**LSM2 U6 snRNA-associated Sm-like protein LSm2, Chlorocebus sabaeus [A0A0D9R8W6]**

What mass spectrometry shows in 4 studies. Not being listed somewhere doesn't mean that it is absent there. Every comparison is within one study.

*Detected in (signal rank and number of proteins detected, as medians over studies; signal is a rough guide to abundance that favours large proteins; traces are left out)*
* Vero E6 cells	#980 of 5100 (2 studies, 950 to 1000)
* Vero E6 cells (Chlorocebus sabaeus with Severe acute respiratory syndrome coronavirus 2)	#1300 of 4400 (3 studies, 870 to 1400)
* COS-7 cells	#2900 of 7900 (1 study)